**Peroxidase (LOC107546759), Zea mays [A0A1D6H658]**

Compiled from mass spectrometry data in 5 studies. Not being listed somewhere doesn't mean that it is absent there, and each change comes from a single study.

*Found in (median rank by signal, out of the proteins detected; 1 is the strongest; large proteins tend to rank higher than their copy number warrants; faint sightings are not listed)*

- root (Zea mays with Herbaspirillum seropedicae)  #300 of 1000 (1 study)
- root  #1100 of 2200 (3 studies, 460 to 3500)

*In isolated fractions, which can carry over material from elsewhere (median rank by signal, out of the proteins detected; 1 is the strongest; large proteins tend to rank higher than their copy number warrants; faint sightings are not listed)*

- root apoplast, apoplastic fluid  #52 of 1200 (1 study)

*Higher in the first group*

- roots of greenhouse-grown maize plants inoculated with Andropogon virginicus soil rhizobiota | drought (40% field capacity) vs ambient moisture (80% field capacity), both with autoclaved inoculum | 1.9x (n=3)

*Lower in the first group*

- roots of maize seedlings (var. Dekalb 7815) grown in CaCl2 solution | Herbaspirillum seropedicae HRC54 inoculation vs uninoculated | 1.6x (n=3)